**SAUSA300_1850 (Metal-dependent hydrolase), Staphylococcus aureus**

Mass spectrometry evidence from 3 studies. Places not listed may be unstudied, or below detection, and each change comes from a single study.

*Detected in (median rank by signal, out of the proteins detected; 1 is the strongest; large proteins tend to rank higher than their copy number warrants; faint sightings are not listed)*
cultured cells: #1200 of 1900 (2 studies, 1100 to 1200)

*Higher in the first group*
Staphylococcus aureus USA300 Lac (JE2) cells; 6 µM L15 (5 h) vs DMSO: 1.7× (n=4)
cells of Staphylococcus aureus USA300 LAC grown in TSB; 16 h vs 3 h of growth: 1.9× (n=4)
Staphylococcus aureus JE2 (MRSA) cultures grown on agar; growth on bovine serum vs growth on BHI: 1.9× (n=5)

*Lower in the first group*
Staphylococcus aureus JE2 (MRSA) cultures grown on agar; growth in milk vs growth on bovine serum: quantified only in Serum (n=5)